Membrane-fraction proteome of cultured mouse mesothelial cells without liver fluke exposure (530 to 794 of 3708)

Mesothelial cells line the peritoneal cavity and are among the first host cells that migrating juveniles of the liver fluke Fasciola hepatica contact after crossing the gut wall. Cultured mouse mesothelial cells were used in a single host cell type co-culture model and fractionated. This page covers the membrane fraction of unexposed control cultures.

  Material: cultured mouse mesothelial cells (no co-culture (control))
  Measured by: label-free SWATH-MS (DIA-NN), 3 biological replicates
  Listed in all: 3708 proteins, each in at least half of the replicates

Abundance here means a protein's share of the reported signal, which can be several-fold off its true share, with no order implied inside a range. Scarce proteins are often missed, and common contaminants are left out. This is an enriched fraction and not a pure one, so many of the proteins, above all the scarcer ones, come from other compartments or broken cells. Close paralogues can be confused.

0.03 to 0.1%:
  Atp6ap2 [Q9CYN9]  known location: endoplasmic reticulum and lysosome
  Capza2 [P47754]
  Cavin3 [Q91VJ2]  known location: cytoplasm and cytosol
  Efhd2 [Q9D8Y0]  known location: membrane raft
  Eif4a1 [P60843]  known location: cytoplasm and perinuclear region
  Mthfd2 [P18155]  known location: mitochondrion
  Nnt [Q61941]  known location: mitochondrion
  Rap1b [Q99JI6]  known location: cell membrane and cytoplasm
  Rpl9 [P51410]  known location: cytoplasm
  Sec61a1 [P61620]  known location: endoplasmic reticulum
  Sumf2 [Q8BPG6]  known location: endoplasmic reticulum
  Thoc1 [Q8R3N6]  known location: nucleus and nucleoplasm
  U2af2 [P26369]  known location: nucleus
  Uqcr10 [Q8R1I1]  known location: mitochondrion

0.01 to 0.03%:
  Aaas [P58742]  known location: nucleus and nuclear pore complex
  Abhd10 [Q6PE15]  known location: mitochondrion
  Acaa1b/Acaa1a [Q8VCH0]  known location: peroxisome
  Acot13 [Q9CQR4]  known location: cytoplasm and cytosol
  Acot5 [Q6Q2Z6]  known location: peroxisome
  Ahsa1 [Q8BK64]  known location: cytoplasm and cytosol
  Ak4 [Q9WUR9]  known location: mitochondrion
  Ap1b1/Ap2b1 [O35643]  known location: cytoplasmic vesicle and clathrin-coated vesicle membrane
  Ap2a2 [P17427]  known location: cell membrane and membrane
  Aplp2 [Q06335]  known location: cell membrane and nucleus
  Apmap [Q9D7N9]  known location: membrane
  Arpc1b [Q9WV32]  known location: cytoplasm and cytoskeleton
  Asph [Q8BSY0]  known location: endoplasmic reticulum and sarcoplasmic reticulum membrane
  Atp2a3/Atp2a1 [Q64518]  known location: endoplasmic reticulum and sarcoplasmic reticulum membrane
  Atp5me [Q06185]  known location: mitochondrion
  Atp6v0a1 [Q9Z1G4]  known location: cytoplasmic vesicle and clathrin-coated vesicle membrane
  Atp6v1a [P50516]  known location: cytoplasm and cytosol
  Bcap31 [Q61335]  known location: endoplasmic reticulum
  Bckdha [P50136]  known location: mitochondrion
  Bri3bp [Q8BXV2]  known location: mitochondrion
  Bub3 [Q9WVA3]  known location: nucleus and chromosome
  Cacna2d1 [O08532]  known location: membrane and cell membrane
  Calm1/Calm2/Calm3 [P0DP26]  known location: cytoplasm and cytoskeleton
  Capza1 [P47753]  known location: cytoplasm and cytoskeleton
  Ccar2 [Q8VDP4]  known location: nucleus and cytoplasm
  Cdipt [Q8VDP6]  known location: endoplasmic reticulum and cell membrane
  Cdk1 [P11440]  known location: nucleus and cytoplasm
  Celf1 [P28659]  known location: nucleus and cytoplasm
  Ces1f [Q91WU0]  known location: lipid droplet and cytoplasm
  Ces1h [D3Z298]
  Cfl2 [P45591]  known location: nucleus and cytoplasm
  Clptm1 [Q8VBZ3]  known location: membrane
  Clta [O08585]  known location: cytoplasmic vesicle membrane and membrane
  Cnpy3 [Q9DAU1]  known location: endoplasmic reticulum
  Copa [Q8CIE6]  known location: cytoplasm and Golgi
  Copb1 [Q9JIF7]  known location: cytoplasm and Golgi
  Copb2 [O55029]  known location: cytoplasm and cytosol
  Coro1c [Q9WUM4]  known location: cell membrane and cell projection
  Cox5a [P12787]  known location: mitochondrion
  Cox5b [P19536]  known location: mitochondrion
  Cpd [O89001]  known location: cell membrane
  Cpsf6 [Q6NVF9]  known location: nucleus and nucleoplasm
  Crip2 [Q9DCT8]
  Ctsa [P16675]  known location: lysosome
  Ctsb [P10605]  known location: lysosome and melanosome
  Cybc1 [Q3TYS2]  known location: endoplasmic reticulum
  Cyp51a1 [Q8K0C4]  known location: endoplasmic reticulum and microsome membrane
  D2hgdh [Q8CIM3]  known location: mitochondrion
  Dars1 [Q922B2]  known location: cytoplasm
  Dcakd [Q8BHC4]
  Ddb1 [Q3U1J4]  known location: cytoplasm and nucleus
  Ddx17 [Q501J6]  known location: nucleus and nucleolus
  Ddx27 [Q921N6]  known location: nucleus and nucleolus
  Ddx39b [Q9Z1N5]  known location: nucleus and cytoplasm
  Ddx42 [Q810A7]  known location: cytoplasm and nucleus
  Ddx46 [Q569Z5]  known location: nucleus and cajal body
  Ddx54 [Q8K4L0]  known location: nucleus and nucleolus
  Dhodh [O35435]  known location: mitochondrion
  Dhrs7 [Q9CXR1]  known location: endoplasmic reticulum
  Dhx30 [Q99PU8]  known location: cytoplasm and mitochondrion
  Dkc1 [Q9ESX5]  known location: nucleus and nucleolus
  Dnajc8 [Q6NZB0]  known location: nucleus
  Eif4b [Q8BGD9]
  Emc1 [Q8C7X2]  known location: endoplasmic reticulum
  Emc7 [Q9EP72]  known location: endoplasmic reticulum
  Epb41l2 [O70318]  known location: cytoplasm and cytoskeleton
  Eprs1 [Q8CGC7]  known location: cytoplasm and cytosol
  Ergic1 [Q9DC16]  known location: endoplasmic reticulum and Golgi
  Ermp1 [Q3UVK0]  known location: endoplasmic reticulum
  Etfdh [Q921G7]  known location: mitochondrion
  Ewsr1 [Q61545]  known location: nucleus and cytoplasm
  Ezr [P26040]  known location: apical cell membrane and cell projection
  Fam136a [Q9CR98]
  Fkbp10 [Q61576]  known location: endoplasmic reticulum
  Fkbp3 [Q62446]  known location: nucleus
  Flnb [Q80X90]  known location: cytoplasm and cell cortex
  Flnc [Q8VHX6]  known location: cytoplasm and membrane
  Fuca1 [Q99LJ1]  known location: lysosome
  Fxr1 [Q61584]  known location: cytoplasm and cytoplasmic ribonucleoprotein granule
  G3bp2 [P97379]  known location: cytoplasm and stress granule
  Gars1 [Q9CZD3]  known location: cytoplasm and mitochondrion
  Gatd3 [Q9D172]  known location: mitochondrion
  Get3 [O54984]  known location: cytoplasm and endoplasmic reticulum
  Glrx5 [Q80Y14]  known location: mitochondrion
  Gnb2 [P62880]  known location: cytoplasm and perinuclear region
  Grsf1 [Q8C5Q4]  known location: mitochondrion
  Hccs [P53702]  known location: mitochondrion and membrane
  Hdac1 [O09106]  known location: nucleus
  Hdac2 [P70288]  known location: nucleus and cytoplasm
  Hdlbp [Q8VDJ3]  known location: cytoplasm and nucleus
  Hexb [P20060]  known location: lysosome and cytoplasmic vesicle
  Hk1 [P17710]  known location: mitochondrion and cytoplasm
  Hmgb1 [P63158]  known location: nucleus and cytoplasm
  Hmox2 [O70252]  known location: microsome membrane and endoplasmic reticulum
  Hnrnpul2 [Q00PI9]  known location: nucleus
  Hsdl2 [Q2TPA8]  known location: peroxisome and mitochondrion
  Iars1 [Q8BU30]  known location: cytoplasm and cytosol
  Ier3ip1 [Q9CR20]  known location: endoplasmic reticulum
  Ilf2 [Q9CXY6]  known location: nucleus and nucleolus
  Ilf3 [Q9Z1X4]  known location: nucleus and nucleolus
  Immt [Q8CAQ8]  known location: mitochondrion
  Kpna2 [P52293]  known location: cytoplasm and nucleus
  Las1l [A2BE28]  known location: nucleus and nucleolus
  Ldha [P06151]  known location: cytoplasm
  Letm1 [Q9Z2I0]  known location: mitochondrion
  Lman2l [P59481]  known location: endoplasmic reticulum and Golgi
  Lnpk [Q7TQ95]  known location: endoplasmic reticulum
  Lsg1 [Q3UM18]  known location: cytoplasm and endoplasmic reticulum
  Lsm3 [P62311]  known location: nucleus
  Lsm6 [P62313]  known location: cytoplasm and nucleus
  Lsm8 [Q6ZWM4]  known location: nucleus
  Luc7l2 [Q7TNC4]  known location: nucleus and nucleoplasm
  Magoh/Magohb [P61327]  known location: nucleus and cytoplasm
  Map1lc3a/Map1lc3b [Q91VR7]  known location: endomembrane system and cytoplasmic vesicle
  Map6 [Q7TSJ2]  known location: cytoplasm and cytoskeleton
  Mcm2 [P97310]  known location: nucleus and chromosome
  Mcm3 [P25206]  known location: nucleus and chromosome
  Mdh1 [P14152]  known location: cytoplasm and cytosol
  Me2 [Q99KE1]  known location: mitochondrion
  Minpp1 [Q9Z2L6]  known location: endoplasmic reticulum and secreted
  Mpst [Q99J99]  known location: cytoplasm and mitochondrion
  Mrpl11 [Q9CQF0]  known location: mitochondrion
  Mrpl17 [Q9D8P4]  known location: mitochondrion
  Mrpl21 [Q9D1N9]  known location: mitochondrion
  Mrpl23 [O35972]  known location: mitochondrion
  Mrpl24 [Q9CQ06]  known location: mitochondrion
  Mrpl28 [Q9D1B9]  known location: mitochondrion
  Mrps16 [Q9CPX7]  known location: mitochondrion
  Mrps18a [Q99N85]  known location: mitochondrion
  Mrps22 [Q9CXW2]  known location: mitochondrion
  Mrps24 [Q9CQV5]  known location: mitochondrion
  Mrps34 [Q9JIK9]  known location: mitochondrion
  Mrto4 [Q9D0I8]  known location: nucleus and nucleolus
  Mtch1 [Q791T5]  known location: mitochondrion
  Mtch2 [Q791V5]  known location: mitochondrion
  Mthfd1 [Q922D8]  known location: cytoplasm
  Mydgf [Q9CPT4]  known location: secreted and endoplasmic reticulum
  Myh9 [Q8VDD5]  known location: cytoplasm and cytoskeleton
  Myl12b [Q3THE2]
  Myl6 [Q60605]
  Myof [Q69ZN7]  known location: cell membrane and nucleus
  Naga [Q9QWR8]  known location: lysosome
  Napa [Q9DB05]  known location: cell membrane
  Ndufa6 [Q9CQZ5]  known location: mitochondrion
  Ndufaf7 [Q9CWG8]  known location: mitochondrion
  Ndufs1 [Q91VD9]  known location: mitochondrion
  Ndufv1 [Q91YT0]  known location: mitochondrion
  Noc2l [Q9WV70]  known location: nucleus and nucleoplasm
  Nol10 [Q5RJG1]  known location: nucleus and nucleolus
  Nolc1 [E9Q5C9]  known location: nucleus and nucleolus
  Nop10 [Q9CQS2]  known location: nucleus and nucleolus
  Nop2 [Q922K7]  known location: nucleus and nucleolus
  Nptn [P97300]  known location: cell membrane and postsynaptic density
  Numa1 [E9Q7G0]  known location: nucleus and nucleoplasm
  Nup153 [E9Q3G8]  known location: nucleus and nuclear pore complex
  Nup155 [Q99P88]  known location: nucleus and nuclear pore complex
  Nup50 [Q9JIH2]  known location: nucleus and nuclear pore complex
  Nup98 [Q6PFD9]  known location: nucleus and nuclear pore complex
  Opa1 [P58281]  known location: mitochondrion
  Pcbp2 [Q61990]  known location: nucleus and cytoplasm
  Pcna [P17918]  known location: nucleus
  Pgd [Q9DCD0]  known location: cytoplasm
  Phf5a [P83870]  known location: nucleus
  Plod3 [Q9R0E1]  known location: rough endoplasmic reticulum and endoplasmic reticulum
  Pnpt1 [Q8K1R3]  known location: cytoplasm and mitochondrion
  Pofut2 [Q8VHI3]  known location: endoplasmic reticulum and Golgi
  Poldip2 [Q91VA6]  known location: mitochondrion and nucleus
  Ppa2 [Q91VM9]  known location: mitochondrion
  Ppig [A2AR02]  known location: nucleus
  Ppp2r1a [Q76MZ3]  known location: cytoplasm and nucleus
  Ppp2r5e [Q61151]  known location: cytoplasm
  Prkar1a [Q9DBC7]  known location: cell membrane
  Prpf6 [Q91YR7]  known location: nucleus and nucleoplasm
  Prps2 [Q9CS42]
  Psma1 [Q9R1P4]  known location: cytoplasm and nucleus
  Psma4 [Q9R1P0]  known location: cytoplasm and nucleus
  Psmb1 [O09061]  known location: cytoplasm and nucleus
  Psmd2 [Q8VDM4]
  Psmd3 [P14685]
  Ptgs2 [Q05769]  known location: microsome membrane and endoplasmic reticulum
  Puf60 [Q3UEB3]  known location: nucleus
  Qki [Q9QYS9]  known location: cytoplasm and nucleus
  Rangap1 [P46061]  known location: cytoplasm and nucleus
  Rbm14 [Q8C2Q3]  known location: nucleus and nucleolus
  Rbm25 [B2RY56]  known location: nucleus and cytoplasm
  Rbmxl1 [Q91VM5]  known location: nucleus
  Rcn1 [Q05186]  known location: endoplasmic reticulum
  Rdx [P26043]  known location: cell membrane and cytoplasm
  Rer1 [Q9CQU3]  known location: Golgi
  Rpl29 [P47915]  known location: cytoplasm
  Rpl32 [P62911]  known location: cytoplasm
  Rpl36a [P83882]  known location: cytoplasm
  Rps23 [P62267]  known location: cytoplasm and cytosol
  Rps27/Rps27l [Q6ZWU9]  known location: cytoplasm and nucleus
  Rps27l [Q6ZWY3]
  Rps5 [P97461]  known location: cytoplasm and nucleus
  Rrp12 [Q6P5B0]  known location: nucleus and nucleolus
  Rrp9 [Q91WM3]  known location: nucleus and nucleolus
  S100a10 [P08207]
  Safb [D3YXK2]  known location: nucleus
  Sart1 [Q9Z315]  known location: nucleus
  Scamp2 [Q9ERN0]  known location: Golgi and recycling endosome membrane
  Selenof [Q9ERR7]  known location: endoplasmic reticulum
  Septin2 [P42208]  known location: cytoplasm and cytoskeleton
  Septin9 [Q80UG5]  known location: cytoplasm and cytoskeleton
  Sf1 [Q64213]  known location: nucleus
  Sf3a1 [Q8K4Z5]  known location: nucleus
  Sf3b6 [P59708]  known location: nucleus
  Sfxn3 [Q91V61]  known location: mitochondrion
  Slc1a5 [P51912]  known location: cell membrane and melanosome
  Slc25a1 [Q8JZU2]  known location: mitochondrion
  Slc25a10 [Q9QZD8]  known location: mitochondrion
  Slc25a13 [Q9QXX4]  known location: mitochondrion
  Slc25a20 [Q9Z2Z6]  known location: mitochondrion
  Slc25a22 [Q9D6M3]  known location: mitochondrion
  Slc25a24 [Q8BMD8]  known location: mitochondrion
  Slc2a1 [P17809]  known location: cell membrane and photoreceptor inner segment
  Snrnp40 [Q6PE01]  known location: nucleus
  Snrpa [Q62189]  known location: nucleus
  Snrpg [P62309]  known location: cytoplasm and cytosol
  Spcs1 [Q9D958]  known location: endoplasmic reticulum
  Srprb [P47758]  known location: endoplasmic reticulum
  Srrm2 [Q8BTI8]  known location: nucleus
  Srsf5 [O35326]  known location: nucleus
  Srsf9 [Q9D0B0]  known location: nucleus
  Ssb [P32067]  known location: nucleus
  Stip1 [Q60864]  known location: cytoplasm and nucleus
  Sumo2 [P61957]  known location: nucleus and pml body
  Tcp1 [P11983]  known location: cytoplasm and cytosol
  Tfb1m [Q8JZM0]  known location: mitochondrion
  Thoc2 [B1AZI6]  known location: nucleus and cytoplasm
  Thrap3 [Q569Z6]  known location: nucleus and nucleoplasm
  Timm44 [O35857]  known location: mitochondrion
  Timm50 [Q9D880]  known location: mitochondrion
  Tm9sf2 [P58021]  known location: endosome membrane and Golgi
  Tmem30a [Q8VEK0]  known location: membrane and cell membrane
  Tmem33 [Q9CR67]  known location: endoplasmic reticulum and melanosome
  Tmem65 [Q4VAE3]  known location: cell membrane and mitochondrion
  Tpm4 [Q6IRU2]  known location: cytoplasm and cytoskeleton
  transcript=maker-scaffold10x_592_pilon-snap-gene-0.21-mRNA-1 [maker-scaffold10x_592_pilon-snap-gene-0.]
  transcript=maker-scaffold10x_794_pilon-snap-gene-0.126-mRNA-1 [maker-scaffold10x_794_pilon-snap-gene-0.]
  transcript=maker-scaffold10x_966_pilon-snap-gene-0.85-mRNA-1 [maker-scaffold10x_966_pilon-snap-gene-0.]
  Tsfm [Q9CZR8]  known location: mitochondrion
  Tuba4a [P68368]  known location: cytoplasm and cytoskeleton
  Tubb6 [Q922F4]  known location: cytoplasm and cytoskeleton
  Ube2i [P63280]  known location: nucleus and cytoplasm
  Ube2n [P61089]  known location: nucleus and cytoplasm
  Ufl1 [Q8CCJ3]  known location: endoplasmic reticulum and cytoplasm
  Vkorc1l1 [Q6TEK5]  known location: endoplasmic reticulum
  Wdr1 [O88342]  known location: cytoplasm and cytoskeleton
  Wdr12 [Q9JJA4]  known location: nucleus and nucleolus